Drosophila melanogaster csul (Protein arginine N-methyltransferase 5) [Q9U6Y9]

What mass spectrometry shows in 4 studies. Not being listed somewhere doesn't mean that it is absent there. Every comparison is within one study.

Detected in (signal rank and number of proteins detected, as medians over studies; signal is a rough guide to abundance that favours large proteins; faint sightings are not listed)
S2R+ cells	no. 1000 of 4200 (1 study)
preblastoderm embryo extract	no. 1400 of 2500 (1 study)
testis	no. 3300 of 5700 (1 study)

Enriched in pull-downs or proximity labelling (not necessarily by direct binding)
formaldehyde crosslinked vs non-crosslinked, in oligo-dT polyA+ RNA pull-downs from Drosophila S2 cells: quantified only in FA (n=3)